OsASL1 – Argininosuccinate lyase, Oryza sativa [Q10MK5]

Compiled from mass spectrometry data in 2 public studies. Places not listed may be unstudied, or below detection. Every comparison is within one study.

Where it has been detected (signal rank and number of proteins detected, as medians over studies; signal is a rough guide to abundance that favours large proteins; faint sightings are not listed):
shoot (Oryza sativa with Rhizoctonia solani); no. 900 of 4300 (1 study)
shoot; no. 930 of 4300 (1 study)
seedling; no. 1100 of 4200 (1 study)